# Escherichia coli chuS Putative heme/hemoglobin transport protein

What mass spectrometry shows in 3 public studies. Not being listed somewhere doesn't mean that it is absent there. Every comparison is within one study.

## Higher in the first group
* uropathogenic Escherichia coli CFT073 cells grown in MOPS glucose minimal medium; fur deletion vs wild type, anaerobic growth: 14× (n=3)
* uropathogenic Escherichia coli CFT073 cells grown in MOPS glucose minimal medium; fur ryhB double deletion vs wild type, anaerobic growth: 32× (n=3)
* uropathogenic Escherichia coli CFT073 cells grown in MOPS glucose minimal medium; fur ryhB double deletion vs wild type, aerobic growth: 18× (n=3)
* uropathogenic Escherichia coli CFT073 cells grown in MOPS glucose minimal medium; aerobic vs anaerobic growth, wild type: 2.4× (n=3)
* Escherichia coli ATCC 25922 cultures in LB medium; recA deletion vs wild type, both treated with ciprofloxacin: 1.6× (n=6)

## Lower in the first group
* uropathogenic Escherichia coli CFT073 cells grown in MOPS glucose minimal medium; ryhB deletion vs wild type, anaerobic growth: 3.3× (n=3)
* extraintestinal pathogenic Escherichia coli strain UTI89 grown in LB to mid-log phase; miaA deletion vs wild type: 1.8× (n=3)